BEACH domain-containing protein, putative (PF3D7_1124100), Plasmodium falciparum

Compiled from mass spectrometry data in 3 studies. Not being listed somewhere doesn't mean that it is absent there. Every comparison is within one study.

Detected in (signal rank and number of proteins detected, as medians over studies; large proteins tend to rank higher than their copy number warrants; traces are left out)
* gametocytes [rank 1300 of 4300 (1 study)]
* cultured cells [rank 1900 of 3800 (2 studies, 1800 to 2000)]
* asexual blood stage (Plasmodium falciparum with Homo sapiens) [rank 3100 of 5900 (1 study)]